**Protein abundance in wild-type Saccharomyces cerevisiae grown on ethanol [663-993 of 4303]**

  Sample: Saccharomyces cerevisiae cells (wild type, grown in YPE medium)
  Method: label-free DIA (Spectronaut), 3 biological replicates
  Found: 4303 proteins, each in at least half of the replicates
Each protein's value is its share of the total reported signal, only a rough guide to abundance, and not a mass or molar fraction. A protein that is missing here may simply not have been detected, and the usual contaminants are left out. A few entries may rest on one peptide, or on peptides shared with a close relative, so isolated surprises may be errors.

gene	accession	description	amount (%)
GDB1	Q06625	Glycogen debranching enzyme	0.022
TIF11	P38912	Eukaryotic translation initiation factor 1A	0.022
YPT52	P36018	GTP-binding protein YPT52	0.022
PGM1	P33401	Phosphoglucomutase 1	0.022
RPT4	P53549	26S proteasome subunit RPT4	0.022
YRO2	P38079	Protein YRO2	0.022
ATP19	P81451	ATP synthase subunit K, mitochondrial	0.022
FPR4	Q06205	FK506-binding protein 4	0.022
TPM2	P40414	Tropomyosin-2	0.022
ATP16	Q12165	ATP synthase subunit delta, mitochondrial	0.022
RMD9	P53140	RNA-binding protein RMD9, mitochondrial	0.022
YML131W	Q03102	Uncharacterized membrane protein YML131W	0.022
SUI2	P20459	Eukaryotic translation initiation factor 2 subunit alpha	0.022
NPT1	P39683	Nicotinate phosphoribosyltransferase	0.022
PRT1	P06103	Eukaryotic translation initiation factor 3 subunit B	0.022
SCM4	P32564	Protein SCM4	0.022
PBY1	P38254	Probable tubulin--tyrosine ligase PBY1	0.022
COX13	P32799	Cytochrome c oxidase subunit 13, mitochondrial	0.022
RML2	P32611	Large ribosomal subunit protein uL2m	0.021
YHM2	Q04013	Citrate/oxoglutarate carrier protein	0.021
ARO1	P08566	Pentafunctional AROM polypeptide	0.021
LYS1	P38998	Saccharopine dehydrogenase [NAD(+), L-lysine-forming]	0.021
SHR3	Q02774	Secretory component protein SHR3	0.021
KES1	P35844	Oxysterol-binding protein homolog 4	0.021
NHP2	P32495	H/ACA ribonucleoprotein complex subunit NHP2	0.021
TCP1	P12612	T-complex protein 1 subunit alpha	0.021
HSP150	P32478	Cell wall mannoprotein HSP150	0.021
RVB2	Q12464	RuvB-like protein 2	0.021
DNM1	P54861	Dynamin-related protein DNM1	0.021
TMA22	P47089	Translation machinery-associated protein 22	0.021
LIA1	P47120	Deoxyhypusine hydroxylase	0.021
ARF2	P19146	ADP-ribosylation factor 2	0.021
URA5	P13298	Orotate phosphoribosyltransferase 1	0.021
BSP1	Q06604	F-actin capping regulator BSP1	0.021
NTH1	P32356	Cytosolic neutral trehalase	0.021
COQ5	P49017	2-methoxy-6-polyprenyl-1,4-benzoquinol methylase, mitochondrial	0.021
WWM1	P43582	WW domain-containing protein WWM1	0.021
GAL3	P13045	Protein GAL3	0.021
CAP1	P28495	F-actin-capping protein subunit alpha	0.021
ERG6	P25087	Sterol 24-C-methyltransferase ERG6	0.021
XRN1	P22147	5'-3' exoribonuclease 1	0.021
YRB1	P41920	Ran-specific GTPase-activating protein 1	0.021
MYO2	P19524	Myosin-2	0.021
PUS2	P53167	tRNA pseudouridine(27/28) synthase	0.021
ZWF1	P11412	Glucose-6-phosphate 1-dehydrogenase	0.021
ARC18	Q05933	Actin-related protein 2/3 complex subunit 3	0.021
TMA17	Q12513	Translation machinery-associated protein 17	0.02
NUP120	P35729	Nucleoporin NUP120	0.02
GOR1	P53839	Glyoxylate reductase 1	0.02
PEP5	P12868	E3 ubiquitin-protein ligase PEP5	0.02
RTR1	P40084	RNA polymerase II subunit B1 CTD phosphatase RTR1	0.02
CCP1	P00431	Cytochrome c peroxidase, mitochondrial	0.02
LHP1	P33399	La protein homolog	0.02
POL30	P15873	Proliferating cell nuclear antigen	0.02
YJL045W	P47052	Succinate dehydrogenase [ubiquinone] flavoprotein subunit 2, mitochondrial	0.02
YOR111W	Q99210	dTTP/UTP pyrophosphatase	0.02
LAP2	Q10740	Leucine aminopeptidase 2	0.02
REE1	P40893	Regulation of enolase protein 1	0.02
COX5A	P00424	Cytochrome c oxidase subunit 5A, mitochondrial	0.02
PDR16	P53860	Phosphatidylinositol transfer protein PDR16	0.02
YPT7	P32939	Ypt/Rab-type GTPase YPT7	0.02
YDL183C	P48569	Uncharacterized protein YDL183C	0.02
GSY2	P27472	Glycogen [starch] synthase isoform 2	0.02
CPR5	P35176	Peptidyl-prolyl cis-trans isomerase D	0.02
UBP6	P43593	Ubiquitin carboxyl-terminal hydrolase 6	0.02
RAV1	P47104	Regulator of V-ATPase in vacuolar membrane protein 1	0.02
MDH2	P22133	Malate dehydrogenase, cytoplasmic	0.02
NAP1	P25293	Nucleosome assembly protein	0.02
TOM22	P49334	Mitochondrial import receptor subunit TOM22	0.02
PDH1	Q12428	Probable 2-methylcitrate dehydratase	0.02
SWI3	P32591	SWI/SNF complex subunit SWI3	0.02
IST2	P38250	Increased sodium tolerance protein 2	0.02
ETR1	P38071	Enoyl-[acyl-carrier-protein] reductase, mitochondrial	0.02
GLO3	P38682	ADP-ribosylation factor GTPase-activating protein GLO3	0.02
FAA4	P47912	Long-chain-fatty-acid--CoA ligase 4	0.02
NDE2	Q07500	External NADH-ubiquinone oxidoreductase 2, mitochondrial	0.02
IMD4	P50094	Inosine-5'-monophosphate dehydrogenase 4	0.02
PRB1	P09232	Cerevisin	0.019
YSA1	Q01976	ADP-ribose pyrophosphatase	0.019
SCW4	P53334	Probable family 17 glucosidase SCW4	0.019
GAS5	Q08193	1,3-beta-glucanosyltransferase GAS5	0.019
CIR1	P42940	Probable electron transfer flavoprotein subunit beta	0.019
SEC61	P32915	Protein transport protein SEC61	0.019
CCT2	P39076	T-complex protein 1 subunit beta	0.019
PRC1	P00729	Carboxypeptidase Y	0.019
MIC60	P36112	MICOS complex subunit MIC60	0.019
GUF1	P46943	Translation factor GUF1, mitochondrial	0.019
IRC24	P40580	Benzil reductase ((S)-benzoin forming) IRC24	0.019
SSP120	P39931	Protein SSP120	0.019
SUP45	P12385	Eukaryotic peptide chain release factor subunit 1	0.019
DCS2	Q12123	Inactive diphosphatase DCS2	0.019
CDC12	P32468	Cell division control protein 12	0.019
AIM45	Q12480	Probable electron transfer flavoprotein subunit alpha, mitochondrial	0.019
SEC27	P41811	Coatomer subunit beta'	0.019
HOM3	P10869	Aspartokinase	0.019
HIS7	P33734	Imidazole glycerol phosphate synthase hisHF	0.019
EMP24	P32803	Endosomal protein P24B	0.019
LSB3	P43603	LAS seventeen-binding protein 3	0.019
TUP1	P16649	General transcriptional corepressor TUP1	0.019
TMA64	Q04600	Translation machinery-associated protein 64	0.019
CRN1	Q06440	Coronin-like protein	0.019
SUV3	P32580	ATP-dependent RNA helicase SUV3, mitochondrial	0.019
FPR2	P32472	Peptidyl-prolyl cis-trans isomerase FPR2	0.019
REB1	P21538	DNA-binding protein REB1	0.019
RBL2	P48606	Tubulin-specific chaperone A	0.019
EHT1	P38295	Medium-chain fatty acid ethyl ester synthase/esterase 2	0.019
HTZ1	Q12692	Histone H2A.Z	0.018
BDH1	P39714	(R,R)-butanediol dehydrogenase	0.018
NCP1	P16603	NADPH--cytochrome P450 reductase	0.018
RAS2	P01120	Ras-like protein 2	0.018
CCT6	P39079	T-complex protein 1 subunit zeta	0.018
MPM1	P40364	Mitochondrial peculiar membrane protein 1	0.018
MTC1	P47018	Maintenance of telomere capping protein 1	0.018
ODC1	Q03028	Mitochondrial 2-oxodicarboxylate carrier 1	0.018
CRC1	Q12289	Mitochondrial carnitine carrier	0.018
ARC15	P40518	Actin-related protein 2/3 complex subunit 5	0.018
HFD1	Q04458	Fatty aldehyde dehydrogenase HFD1	0.018
CWP1	P28319	Cell wall protein CWP1	0.018
MDY2	Q12285	Ubiquitin-like protein MDY2	0.018
YMR099C	Q03161	Glucose-6-phosphate 1-epimerase	0.018
YKT6	P36015	Synaptobrevin homolog YKT6	0.018
FKS1	P38631	1,3-beta-glucan synthase component FKS1	0.018
TOM20	P35180	Mitochondrial import receptor subunit TOM20	0.018
YET1	P35723	Endoplasmic reticulum transmembrane protein 1	0.018
YML108W	Q03759	Uncharacterized protein YML108W	0.018
RVB1	Q03940	RuvB-like protein 1	0.018
TIM9	O74700	Mitochondrial import inner membrane translocase subunit TIM9	0.018
SPF1	P39986	Endoplasmic reticulum transmembrane helix translocase	0.018
URA4	P20051	Dihydroorotase	0.018
JEN1	P36035	Carboxylic acid transporter protein homolog	0.018
SDH3	P33421	Succinate dehydrogenase [ubiquinone] cytochrome b subunit, mitochondrial	0.018
CUB1	Q08977	Cu(2+) suppressing and bleomycin sensitive protein 1	0.018
DDR48	P18899	Stress protein DDR48	0.017
NUM1	Q00402	Nuclear migration protein NUM1	0.017
SRM1	P21827	Guanine nucleotide exchange factor SRM1	0.017
SFH5	P47008	Phosphatidylinositol transfer protein SFH5	0.017
MIS1	P09440	C-1-tetrahydrofolate synthase, mitochondrial	0.017
RPL43A/RPL43B	P0CX25	Large ribosomal subunit protein eL43A	0.017
VPH1	P32563	V-type proton ATPase subunit a, vacuolar isoform	0.017
MVD1	P32377	Diphosphomevalonate decarboxylase	0.017
STE24	P47154	CAAX prenyl protease 1	0.017
PFY1	P07274	Profilin	0.017
TKL2	P33315	Transketolase 2	0.017
YKL065W-A	Q2V2P2	Uncharacterized protein YKL065W-A	0.017
TIM44	Q01852	Mitochondrial import inner membrane translocase subunit TIM44	0.017
ADE4	P04046	Amidophosphoribosyltransferase	0.017
ARX1	Q03862	Probable metalloprotease ARX1	0.017
XPT1	P47165	Xanthine phosphoribosyltransferase 1	0.017
SPG4	Q04438	Stationary phase protein 4	0.017
MNP1	P53163	Large ribosomal subunit protein bL12m	0.017
BNA1	P47096	3-hydroxyanthranilate 3,4-dioxygenase	0.017
MPP10	P47083	U3 small nucleolar RNA-associated protein MPP10	0.017
DAM1	P53267	DASH complex subunit DAM1	0.017
PIN3	Q06449	[PSI+] inducibility protein 3	0.017
URA6	P15700	Uridylate kinase	0.017
GSP2	P32836	GTP-binding nuclear protein GSP2/CNR2	0.017
GAS3	Q03655	Probable 1,3-beta-glucanosyltransferase GAS3	0.017
TIF34	P40217	Eukaryotic translation initiation factor 3 subunit I	0.017
TPD3	P31383	Protein phosphatase PP2A regulatory subunit A	0.017
GCN20	P43535	Protein GCN20	0.017
NFS1	P25374	Cysteine desulfurase, mitochondrial	0.017
TOM5	P80967	Mitochondrial import receptor subunit TOM5	0.017
CCT7	P42943	T-complex protein 1 subunit eta	0.016
VTC1	P40046	Vacuolar transporter chaperone complex subunit 1	0.016
RHO5	P53879	GTP-binding protein RHO5	0.016
SIN3	P22579	Transcriptional regulatory protein SIN3	0.016
GAD1	Q04792	Glutamate decarboxylase	0.016
LSM6	Q06406	LSM complex subunit LSM6	0.016
SHB17	P36136	Sedoheptulose 1,7-bisphosphatase	0.016
ALD5	P40047	Aldehyde dehydrogenase 5, mitochondrial	0.016
PEX11	Q12462	Peroxisomal membrane protein PMP27	0.016
HEM15	P16622	Ferrochelatase, mitochondrial	0.016
GCV2	P49095	Glycine dehydrogenase (decarboxylating), mitochondrial	0.016
PYP1	P53981	Polyol phosphate phosphatase PYP1	0.016
VMA8	P32610	V-type proton ATPase subunit D	0.016
SFA1	P32771	S-(hydroxymethyl)glutathione dehydrogenase	0.016
ATG27	P46989	Autophagy-related protein 27	0.016
SEC21	P32074	Coatomer subunit gamma	0.016
COX7	P10174	Cytochrome c oxidase subunit 7, mitochondrial	0.016
DBP5	P20449	ATP-dependent RNA helicase DBP5	0.016
TCB3	Q03640	Tricalbin-3	0.016
SSH1	P38353	Sec sixty-one protein homolog	0.016
SAM4	Q08985	Homocysteine S-methyltransferase 2	0.016
SKP1	P52286	Suppressor of kinetochore protein 1	0.016
GLC8	P41818	Protein GLC8	0.016
GDH1	P07262	NADP-specific glutamate dehydrogenase 1	0.016
UFD1	P53044	Ubiquitin fusion degradation protein 1	0.016
SVF1	Q05515	Ceramide-binding protein SVF1	0.016
MEF1	P25039	Elongation factor G, mitochondrial	0.016
TFS1	P14306	Carboxypeptidase Y inhibitor	0.016
SHE10	P53075	Outer spore wall assembly protein SHE10	0.016
RPT6	Q01939	26S proteasome regulatory subunit 8 homolog	0.016
PRP43	P53131	Pre-mRNA-splicing factor ATP-dependent RNA helicase PRP43	0.016
LYS2	P07702	L-2-aminoadipate reductase	0.016
MGM1	P32266	Dynamin-like GTPase MGM1, mitochondrial	0.016
LAA1	P39526	AP-1 accessory protein LAA1	0.016
NNR2	P36059	ATP-dependent (S)-NAD(P)H-hydrate dehydratase	0.016
ERG11	P10614	Lanosterol 14-alpha demethylase CYP51	0.016
GPX2	P38143	Glutathione peroxidase-like peroxiredoxin 2	0.015
RPA190	P10964	DNA-directed RNA polymerase I subunit RPA190	0.015
MIA40	P36046	Mitochondrial intermembrane space import and assembly protein 40	0.015
CRM1	P30822	Exportin-1	0.015
TUM1	Q08686	Thiosulfate sulfurtransferase TUM1	0.015
VMA7	P39111	V-type proton ATPase subunit F	0.015
MAP1	Q01662	Methionine aminopeptidase 1	0.015
SEC17	P32602	Alpha-soluble NSF attachment protein	0.015
AGX1	P43567	Alanine--glyoxylate aminotransferase 1	0.015
TRP3	P00937	Multifunctional tryptophan biosynthesis protein	0.015
OSH7	P38755	Oxysterol-binding protein homolog 7	0.015
VMA9	Q3E7B6	V-type proton ATPase subunit e	0.015
YBR056W	P38081	Uncharacterized glycosyl hydrolase YBR056W	0.015
VPS21	P36017	Vacuolar protein sorting-associated protein 21	0.015
ASP1	P38986	L-asparaginase 1	0.015
CRH1	P53301	Congo red hypersensitive protein 1	0.015
INO1	P11986	Inositol-3-phosphate synthase	0.015
SEC18	P18759	Vesicular-fusion protein SEC18	0.015
SCL1	P21243	Proteasome subunit alpha type-1	0.015
RPN12	P32496	26S proteasome regulatory subunit RPN12	0.015
MRPL19	P53875	Large ribosomal subunit protein uL11m	0.015
TFA1	P36100	Transcription initiation factor IIE subunit alpha	0.015
GAR1	P28007	H/ACA ribonucleoprotein complex subunit GAR1	0.015
MDJ1	P35191	DnaJ homolog 1, mitochondrial	0.015
TOM40	P23644	Mitochondrial import receptor subunit TOM40	0.015
TY1A-DR5/TY1A-ER2/TY1A-GR3/…	P0CX65	Transposon Ty1-DR5 Gag polyprotein	0.015
FOX2	Q02207	Peroxisomal hydratase-dehydrogenase-epimerase	0.015
HHO1	P53551	Histone H1	0.015
YPR148C	Q06523	Uncharacterized protein YPR148C	0.015
WBP1	P33767	Dolichyl-diphosphooligosaccharide--protein glycosyltransferase subunit WBP1	0.015
HEK2	P38199	Heterogeneous nuclear rnp K-like protein 2	0.015
SEC13	Q04491	Protein transport protein SEC13	0.014
SIP18	P50263	Protein SIP18	0.014
RPL15B	P54780	Large ribosomal subunit protein eL15B	0.014
NOP2	P40991	25S rRNA (cytosine(2870)-C(5))-methyltransferase	0.014
ERG9	P29704	Squalene synthase ERG9	0.014
DBP3	P20447	ATP-dependent RNA helicase DBP3	0.014
ALD2	P47771	Aldehyde dehydrogenase [NAD(P)+] 1	0.014
CCT5	P40413	T-complex protein 1 subunit epsilon	0.014
MRPS17	Q03246	Small ribosomal subunit protein uS17m	0.014
ATG33	Q06485	Autophagy-related protein 33	0.014
TAF14	P35189	Transcription initiation factor TFIID subunit 14	0.014
NIC96	P34077	Nucleoporin NIC96	0.014
ORM1	P53224	Protein ORM1	0.014
SEC24	P40482	Protein transport protein SEC24	0.014
YMR130W	Q04223	Uncharacterized protein YMR130W	0.014
YDL012C	Q12489	Lipid-anchored protein YDL012C	0.014
TIF6	Q12522	Eukaryotic translation initiation factor 6	0.014
PRS3	P38689	Ribose-phosphate pyrophosphokinase 3	0.014
DDI1	P40087	DNA damage-inducible protein 1	0.014
SCD6	P45978	Protein SCD6	0.014
CKA2	P19454	Casein kinase II subunit alpha'	0.014
PMC1	P38929	Calcium-transporting ATPase 2	0.014
RLP7	P40693	Ribosome biogenesis protein RLP7	0.014
SRP54	P20424	Signal recognition particle subunit SRP54	0.014
KAP95	Q06142	Importin subunit beta-1	0.014
FSF1	Q12029	Sideroflexin FSF1	0.014
TAF12	Q03761	SAGA complex/transcription factor TFIID complex subunit TAF12	0.014
SPN1	Q06505	Transcription factor SPN1	0.014
GRX5	Q02784	Monothiol glutaredoxin-5, mitochondrial	0.014
CAT8	P39113	Regulatory protein CAT8	0.014
KTR3	P38130	Probable mannosyltransferase KTR3	0.014
SLA1	P32790	Actin cytoskeleton-regulatory complex protein SLA1	0.014
GCD7	P32502	Translation initiation factor eIF2B subunit beta	0.014
HAS1	Q03532	ATP-dependent RNA helicase HAS1	0.014
NUG1	P40010	Nuclear GTP-binding protein NUG1	0.014
PMT2	P31382	Dolichyl-phosphate-mannose--protein mannosyltransferase 2	0.014
UTP22	P53254	U3 small nucleolar RNA-associated protein 22	0.014
HBT1	Q07653	Protein HBT1	0.014
QCR6	P00127	Cytochrome b-c1 complex subunit 6, mitochondrial	0.013
CAJ1	P39101	Protein CAJ1	0.013
PAN1	P32521	Actin cytoskeleton-regulatory complex protein PAN1	0.013
RNA15	P25299	mRNA 3'-end-processing protein RNA15	0.013
GLO2	Q05584	Hydroxyacylglutathione hydrolase, cytoplasmic isozyme	0.013
SUR7	P54003	Protein SUR7	0.013
GPT2	P36148	Glycerol-3-phosphate O-acyltransferase 2	0.013
AIM29	P36154	Altered inheritance rate of mitochondria protein 29	0.013
RHO3	Q00245	GTP-binding protein RHO3	0.013
PRS5	Q12265	Ribose-phosphate pyrophosphokinase 5	0.013
RPC10	P40422	DNA-directed RNA polymerases I, II, and III subunit RPABC4	0.013
MRT4	P33201	Ribosome assembly factor MRT4	0.013
RNQ1	P25367	[PIN+] prion protein RNQ1	0.013
YML6	P51998	Large ribosomal subunit protein uL4m	0.013
PHO91	P27514	Low-affinity phosphate transporter PHO91	0.013
VPS72	Q03388	Vacuolar protein sorting-associated protein 72	0.013
QCR9	P22289	Cytochrome b-c1 complex subunit 9, mitochondrial	0.013
ILV1	P00927	Threonine dehydratase, mitochondrial	0.013
PHO86	P46956	Inorganic phosphate transporter PHO86	0.013
SAM2	P19358	S-adenosylmethionine synthase 2	0.013
SSD1	P24276	Protein SSD1	0.013
PWP1	P21304	Periodic tryptophan protein 1	0.013
PRE3	P38624	Proteasome subunit beta type-1	0.013
SNU13	P39990	13 kDa ribonucleoprotein-associated protein	0.013
ERV29	P53337	ER-derived vesicles protein ERV29	0.013
SHP1	P34223	UBX domain-containing protein 1	0.013
CYC3	P06182	Holocytochrome-c synthase	0.013
GGC1	P38988	Mitochondrial GTP/GDP carrier protein 1	0.013
RPL9B	P51401	Large ribosomal subunit protein uL6B	0.013
VPS74	Q06385	Vacuolar protein sorting-associated protein 74	0.013
PUF6	Q04373	Pumilio homology domain family member 6	0.013
YPR172W	Q06608	Pyridoxamine 5'-phosphate oxidase homolog	0.013
PRD1	P25375	Saccharolysin	0.012
ARG4	P04076	Argininosuccinate lyase	0.012
LOC1	P43586	60S ribosomal subunit assembly/export protein LOC1	0.012
TDA10	P42938	Probable ATP-dependent kinase TDA10	0.012
STO1	P34160	Nuclear cap-binding protein complex subunit 1	0.012
ERV25	P54837	Endoplasmic reticulum vesicle protein 25	0.012
DJP1	P40564	DnaJ-like protein 1	0.012
RPB2	P08518	DNA-directed RNA polymerase II subunit RPB2	0.012
HIS1	P00498	ATP phosphoribosyltransferase	0.012
RPN11	P43588	Ubiquitin carboxyl-terminal hydrolase RPN11	0.012
RPN9	Q04062	26S proteasome regulatory subunit RPN9	0.012
DPL1	Q05567	Sphingosine-1-phosphate lyase	0.012
UBP3	Q01477	Ubiquitin carboxyl-terminal hydrolase 3	0.012
URA8	P38627	CTP synthase 2	0.012
YJL055W	P47044	LOG family protein YJL055W	0.012
ERG26	P53199	Sterol-4-alpha-carboxylate 3-dehydrogenase ERG26, decarboxylating	0.012
RPO31	P04051	DNA-directed RNA polymerase III subunit RPC1	0.012
PMT1	P33775	Dolichyl-phosphate-mannose--protein mannosyltransferase 1	0.012
YAR1	P46683	Ankyrin repeat-containing protein YAR1	0.012
HEM2	P05373	Delta-aminolevulinic acid dehydratase	0.012
RDL2	Q08742	Thiosulfate sulfurtransferase RDL2, mitochondrial	0.012
SRP68	P38687	Signal recognition particle subunit SRP68	0.012
RPO21	P04050	DNA-directed RNA polymerase II subunit RPB1	0.012
EMP47	P43555	Protein EMP47	0.012
YLR179C	Q06252	Uncharacterized protein YLR179C	0.012
YMR31	P19955	Alpha-ketoglutarate dehydrogenase subunit 4, mitochondrial	0.012
GET4	Q12125	Golgi to ER traffic protein 4	0.012
RTN2	Q12443	Reticulon-like protein 2	0.012
YSC84	P32793	Protein YSC84	0.012
NUP2	P32499	Nucleoporin NUP2	0.012
PDX3	P38075	Pyridoxamine 5'-phosphate oxidase	0.012
NOG1	Q02892	Nucleolar GTP-binding protein 1	0.012